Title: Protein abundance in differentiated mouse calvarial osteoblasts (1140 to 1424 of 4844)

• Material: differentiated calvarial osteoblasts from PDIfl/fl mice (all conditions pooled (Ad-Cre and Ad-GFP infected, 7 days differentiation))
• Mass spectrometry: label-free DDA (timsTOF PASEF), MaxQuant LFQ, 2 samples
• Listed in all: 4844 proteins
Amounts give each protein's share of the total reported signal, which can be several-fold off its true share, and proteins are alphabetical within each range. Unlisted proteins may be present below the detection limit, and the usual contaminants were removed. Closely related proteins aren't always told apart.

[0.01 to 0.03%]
• Abcd3, ATP-binding cassette sub-family D member 3
• Abcf2, ATP-binding cassette sub-family F member 2
• Acaa2, 3-ketoacyl-CoA thiolase, mitochondrial
• Acad8, Isobutyryl-CoA dehydrogenase, mitochondrial
• Acads, Short-chain specific acyl-CoA dehydrogenase, mitochondrial
• Acp2, Lysosomal acid phosphatase
• Adam23, Disintegrin and metalloproteinase domain-containing protein 23
• Adsl, Adenylosuccinate lyase
• Ak2, Adenylate kinase 2, mitochondrial
• Akap9, A-kinase anchor protein 9
• Akr7a2, Aflatoxin B1 aldehyde reductase member 2
• Alcam, CD166 antigen
• Aldh1l2, Mitochondrial 10-formyltetrahydrofolate dehydrogenase
• Aldh9a1, 4-trimethylaminobutyraldehyde dehydrogenase
• Ano10, Anoctamin-10
• Anpep, Aminopeptidase N
• Ap1b1, AP-1 complex subunit beta-1
• Ap3d1, AP-3 complex subunit delta-1
• Api5, Apoptosis inhibitor 5
• Aprt, Adenine phosphoribosyltransferase
• Arf6, ADP-ribosylation factor 6
• Arfgap1, ADP-ribosylation factor GTPase-activating protein 1
• Arhgef1, Rho guanine nucleotide exchange factor 1
• Arsa, Arylsulfatase A
• Asl, Argininosuccinate lyase
• Asrgl1, Isoaspartyl peptidase/L-asparaginase
• Atp6v0d1, V-type proton ATPase subunit d 1
• Atp6v1b2, V-type proton ATPase subunit B, brain isoform
• Baiap2, BAR/IMD domain-containing adapter protein 2
• Blmh, Bleomycin hydrolase
• Blvrb, Flavin reductase (NADPH)
• Bola2, BolA-like protein 2
• Bphl, Serine hydrolase BPHL
• Bpnt1, 3'(2'),5'-bisphosphate nucleotidase 1
• Btf3l4, Transcription factor BTF3 homolog 4
• Bub3, Mitotic checkpoint protein BUB3
• Bzw1, eIF5-mimic protein 2
• Cad, Multifunctional protein CAD
• Camk1, Calcium/calmodulin-dependent protein kinase type 1
• Capn1, Calpain-1 catalytic subunit
• Cars1, Cysteine--tRNA ligase, cytoplasmic
• Cbx1, Chromobox protein homolog 1
• Cd9, CD9 antigen
• Cdk4, Cyclin-dependent kinase 4
• Cgref1, Cell growth regulator with EF hand domain protein 1
• Chchd3, MICOS complex subunit Mic19
• Chmp3, Charged multivesicular body protein 3
• Chmp4b, Charged multivesicular body protein 4b
• Chmp5, Charged multivesicular body protein 5
• Clasp1, CLIP-associating protein 1
• Clip1, CAP-Gly domain-containing linker protein 1
• Cltb, Clathrin light chain B
• Cndp2, Cytosolic non-specific dipeptidase
• Col3a1, Collagen alpha-1(III) chain
• Cops3, COP9 signalosome complex subunit 3
• Cops5, COP9 signalosome complex subunit 5
• Cops7a, COP9 signalosome complex subunit 7a
• Cpne1, Copine-1
• Cpne3, Copine-3
• Cpsf6, Cleavage and polyadenylation specificity factor subunit 6
• Crk, Adapter molecule crk
• Csde1, Cold shock domain-containing protein E1
• Cse1l, Exportin-2
• Csnk2a1, Casein kinase II subunit alpha
• Ctbp1, C-terminal-binding protein 1
• Cyp20a1, Cytochrome P450 20A1
• Dctn4, Dynactin subunit 4
• Dcxr, L-xylulose reductase
• Ddx17, Probable ATP-dependent RNA helicase DDX17
• Ddx3y, ATP-dependent RNA helicase DDX3Y
• Ddx6, Probable ATP-dependent RNA helicase DDX6
• Denr, Density-regulated protein
• Derl1, Derlin-1
• Dglucy, D-glutamate cyclase, mitochondrial
• Dhrs1, Dehydrogenase/reductase SDR family member 1
• Dhx15, ATP-dependent RNA helicase DHX15
• Dnaja1, DnaJ homolog subfamily A member 1
• Drg2, Developmentally-regulated GTP-binding protein 2
• Dusp3, Dual specificity protein phosphatase 3
• Dynlt1, Dynein light chain Tctex-type 1
• Eci1, Enoyl-CoA delta isomerase 1, mitochondrial
• Eci2, Enoyl-CoA delta isomerase 2
• Eif3j1/Eif3j2, Eukaryotic translation initiation factor 3 subunit J-A
• Eif5, Eukaryotic translation initiation factor 5
• Eno2, Gamma-enolase
• Epb41l3, Band 4.1-like protein 3
• Ero1a, ERO1-like protein alpha
• Esyt1, Extended synaptotagmin-1
• Faf2, FAS-associated factor 2
• Farsb, Phenylalanine--tRNA ligase beta subunit
• Fhl3, Four and a half LIM domains protein 3
• Fkbp11, Peptidyl-prolyl cis-trans isomerase FKBP11
• Fkbp2, Peptidyl-prolyl cis-trans isomerase FKBP2
• Fkbp7, Peptidyl-prolyl cis-trans isomerase FKBP7
• Gatd3, Glutamine amidotransferase-like class 1 domain-containing protein 3, mitochondrial
• Gba1, Lysosomal acid glucosylceramidase
• Gcn1, Stalled ribosome sensor GCN1
• Get3, ATPase GET3
• Gfus, GDP-L-fucose synthase
• Glrx5, Glutaredoxin-related protein 5, mitochondrial
• Gltp, Glycolipid transfer protein
• Gmds, GDP-mannose 4,6 dehydratase
• Gmppa, Mannose-1-phosphate guanylyltransferase regulatory subunit alpha
• Gmppb, Mannose-1-phosphate guanylyltransferase catalytic subunit beta
• Gmps, GMP synthase [glutamine-hydrolyzing]
• Gna11, Guanine nucleotide-binding protein subunit alpha-11
• Gng10, Guanine nucleotide-binding protein G(I)/G(S)/G(O) subunit gamma-10
• Gps1, COP9 signalosome complex subunit 1
• Gpx4, Phospholipid hydroperoxide glutathione peroxidase GPX4
• Gripap1, GRIP1-associated protein 1
• Gstt3, Glutathione S-transferase theta-3
• Gtf3c1, General transcription factor 3C polypeptide 1
• Hebp1, Heme-binding protein 1
• Hk1, Hexokinase-1
• Hmgcl, Hydroxymethylglutaryl-CoA lyase, mitochondrial
• Hp1bp3, Heterochromatin protein 1-binding protein 3
• Hpcal1, Hippocalcin-like protein 1
• Hsbp1, Heat shock factor-binding protein 1
• Hsd17b4, Peroxisomal multifunctional enzyme type 2
• Hypk, Huntingtin-interacting protein K
• Iars2, Isoleucine--tRNA ligase, mitochondrial
• Icam1, Intercellular adhesion molecule 1
• Idh3g, Isocitrate dehydrogenase [NAD] subunit gamma 1, mitochondrial
• Idi1, Isopentenyl-diphosphate Delta-isomerase 1
• Igf2bp3, Insulin-like growth factor 2 mRNA-binding protein 3
• Il1rn, Interleukin-1 receptor antagonist protein
• Impact, Protein IMPACT
• Inpp1, Inositol polyphosphate 1-phosphatase
• Ipo4, Importin-4
• Ipo7, Importin-7
• Klc1, Kinesin light chain 1
• Lamtor1, Ragulator complex protein LAMTOR1
• Lamtor2, Ragulator complex protein LAMTOR2
• Lgals3bp, Galectin-3-binding protein
• Lmf2, Lipase maturation factor 2
• Lrpprc, Leucine-rich PPR motif-containing protein, mitochondrial
• Lrrfip1, Leucine-rich repeat flightless-interacting protein 1
• Lsm3, U6 snRNA-associated Sm-like protein LSm3
• Luc7l2, Putative RNA-binding protein Luc7-like 2
• M6pr, Cation-dependent mannose-6-phosphate receptor
• Macroh2a2, Core histone macro-H2A.2
• Man2b2, Epididymis-specific alpha-mannosidase
• Map1a, Microtubule-associated protein 1A
• Map2k2, Dual specificity mitogen-activated protein kinase kinase 2
• Mcts1, Malignant T-cell-amplified sequence 1
• Memo1, Protein MEMO1
• Mfn2, Mitofusin-2
• Mob4, MOB-like protein phocein
• Mpp1, 55 kDa erythrocyte membrane protein
• Mtatp6, ATP synthase F(0) complex subunit a
• Mtdh, Protein LYRIC
• Mydgf, Myeloid-derived growth factor
• Naa15, N-alpha-acetyltransferase 15, NatA auxiliary subunit
• Ncam1, Neural cell adhesion molecule 1
• Ncln, BOS complex subunit NCLN
• Ndufa2, NADH dehydrogenase [ubiquinone] 1 alpha subcomplex subunit 2
• Ndufa8, NADH dehydrogenase [ubiquinone] 1 alpha subcomplex subunit 8
• Ndufa9, NADH dehydrogenase [ubiquinone] 1 alpha subcomplex subunit 9, mitochondrial
• Ndufb5, NADH dehydrogenase [ubiquinone] 1 beta subcomplex subunit 5, mitochondrial
• Ndufb9, NADH dehydrogenase [ubiquinone] 1 beta subcomplex subunit 9
• Ndufc2, NADH dehydrogenase [ubiquinone] 1 subunit C2
• Ndufs2, NADH dehydrogenase [ubiquinone] iron-sulfur protein 2, mitochondrial
• Ndufs4, NADH dehydrogenase [ubiquinone] iron-sulfur protein 4, mitochondrial
• Ndufv1, NADH dehydrogenase [ubiquinone] flavoprotein 1, mitochondrial
• Nedd8, Ubiquitin-like protein NEDD8
• Nipsnap3b, Protein NipSnap homolog 3B
• Nmt1, Glycylpeptide N-tetradecanoyltransferase 1
• Npepl1, Probable aminopeptidase NPEPL1
• Nptn, Neuroplastin
• Nudt21, Cleavage and polyadenylation specificity factor subunit 5
• Ociad1, OCIA domain-containing protein 1
• Otud7b, OTU domain-containing protein 7B
• Oxsr1, Serine/threonine-protein kinase OSR1
• P3h3, Prolyl 3-hydroxylase 3
• Paip1, Polyadenylate-binding protein-interacting protein 1
• Pakap, PALM2-AKAP2 fusion protein
• Pdap1, 28 kDa heat- and acid-stable phosphoprotein
• Pdgfrb, Platelet-derived growth factor receptor beta
• Pdxdc1, Pyridoxal-dependent decarboxylase domain-containing protein 1
• Pfkm, ATP-dependent 6-phosphofructokinase, muscle type
• Pfkp, ATP-dependent 6-phosphofructokinase, platelet type
• Pgam2, Phosphoglycerate mutase 2
• Pgm1, Phosphoglucomutase-1
• Phpt1, 14 kDa phosphohistidine phosphatase
• Pitpnb, Phosphatidylinositol transfer protein beta isoform
• Pitrm1, Presequence protease, mitochondrial
• Pla2g15, Lysosomal phospholipase A and acyltransferase
• Plaa, Phospholipase A-2-activating protein
• Pld3, 5'-3' exonuclease PLD3
• Plpbp, Pyridoxal phosphate homeostasis protein
• Plscr3, Phospholipid scramblase 3
• Plxnb2, Plexin-B2
• Pnpla8, Calcium-independent phospholipase A2-gamma
• Pofut1, GDP-fucose protein O-fucosyltransferase 1
• Poglut3, Protein O-glucosyltransferase 3
• Pon2, Serum paraoxonase/arylesterase 2
• Ppfibp1, Liprin-beta-1
• Ppme1, Protein phosphatase methylesterase 1
• Ppp1r14b, Protein phosphatase 1 regulatory subunit 14B
• Ppp1r7, Protein phosphatase 1 regulatory subunit 7
• Ppp2r2a, Serine/threonine-protein phosphatase 2A 55 kDa regulatory subunit B alpha isoform
• Prkar2b, cAMP-dependent protein kinase type II-beta regulatory subunit
• Ptgis, Prostacyclin synthase
• Ptgr3, Prostaglandin reductase-3
• Ptpn11, Tyrosine-protein phosphatase non-receptor type 11
• Ptrh2, Peptidyl-tRNA hydrolase 2, mitochondrial
• Qdpr, Dihydropteridine reductase
• Rab21, Ras-related protein Rab-21
• Rai14, Ankycorbin
• Rala, Ras-related protein Ral-A
• Ralb, Ras-related protein Ral-B
• Rap1gds1, Rap1 GTPase-GDP dissociation stimulator 1
• Rbbp4, Histone-binding protein RBBP4
• Rbms1, RNA-binding motif, single-stranded-interacting protein 1
• Rbx1, E3 ubiquitin-protein ligase RBX1
• Rela, Transcription factor p65
• Rexo2, Oligoribonuclease, mitochondrial
• Rnpep, Aminopeptidase B
• Rock2, Rho-associated protein kinase 2
• Sarnp, SAP domain-containing ribonucleoprotein
• Scarb2, Lysosome membrane protein 2
• Sdf2, Stromal cell-derived factor 2
• Sdhc, Succinate dehydrogenase cytochrome b560 subunit, mitochondrial
• Sf3b3, Splicing factor 3B subunit 3
• Sfxn1, Sideroflexin-1
• Sgpl1, Sphingosine-1-phosphate lyase 1
• Sh3gl1, Endophilin-A2
• Shc1, SHC-transforming protein 1
• Slc25a12, Electrogenic aspartate/glutamate antiporter SLC25A12, mitochondrial
• Slc3a2, Amino acid transporter heavy chain SLC3A2
• Slc7a5, Large neutral amino acids transporter small subunit 1
• Snap23, Synaptosomal-associated protein 23
• Snrnp70, U1 small nuclear ribonucleoprotein 70 kDa
• Snrpa, U1 small nuclear ribonucleoprotein A
• Snx18, Sorting nexin-18
• Snx4, Sorting nexin-4
• Sorbs1, Sorbin and SH3 domain-containing protein 1
• Sqor, Sulfide:quinone oxidoreductase, mitochondrial
• Stam, Signal transducing adapter molecule 1
• Stat3, Signal transducer and activator of transcription 3
• Stat6, Signal transducer and transcription activator 6
• Stmn1, Stathmin
• Stoml2, Stomatin-like protein 2, mitochondrial
• Stx5, Syntaxin-5
• Stx7, Syntaxin-7
• Sub1, Activated RNA polymerase II transcriptional coactivator p15
• Sugt1, Protein SGT1 homolog
• Sulf1, Extracellular sulfatase Sulf-1
• Syne1, Nesprin-1
• Tbcd, Tubulin-specific chaperone D
• Tcea1, Transcription elongation factor A protein 1
• Timm50, Mitochondrial import inner membrane translocase subunit TIM50
• Tiprl, TIP41-like protein
• Tm9sf4, Transmembrane 9 superfamily member 4
• Tmem165, Putative divalent cation/proton antiporter TMEM165
• Tmem263, Transmembrane protein 263
• Tmpo, Lamina-associated polypeptide 2, isoforms alpha/zeta
• Tmx3, Protein disulfide-isomerase TMX3
• Tnks1bp1, 182 kDa tankyrase-1-binding protein
• Tnpo2, Transportin-2
• Tomm40, Mitochondrial import receptor subunit TOM40 homolog
• Top2b, DNA topoisomerase 2-beta
• Tor1aip1, Torsin-1A-interacting protein 1
• Triobp, TRIO and F-actin-binding protein
• Trmt112, Multifunctional methyltransferase subunit TRM112-like protein
• Ttc4, Tetratricopeptide repeat protein 4
• Ttll12, Tubulin--tyrosine ligase-like protein 12
• Txn2, Thioredoxin, mitochondrial
• U2af1, Splicing factor U2AF 35 kDa subunit
• Uba5, Ubiquitin-like modifier-activating enzyme 5
• Ubap2l, Ubiquitin-associated protein 2-like
• Ube2h, Ubiquitin-conjugating enzyme E2 H
• Ube2z, Ubiquitin-conjugating enzyme E2 Z
• Ubqln2, Ubiquilin-2
• Ubxn1, UBX domain-containing protein 1
• Ubxn4, UBX domain-containing protein 4
• Uchl3/Uchl4, Ubiquitin carboxyl-terminal hydrolase isozyme L3
• Upf1, Regulator of nonsense transcripts 1
• Uqcrfs1, Cytochrome b-c1 complex subunit Rieske, mitochondrial
• Usp14, Ubiquitin carboxyl-terminal hydrolase 14
• Vasp, Vasodilator-stimulated phosphoprotein
• Vbp1, Prefoldin subunit 3
• Vps25, Vacuolar protein-sorting-associated protein 25
• Wipi1, WD repeat domain phosphoinositide-interacting protein 1
• Ykt6, Synaptobrevin homolog YKT6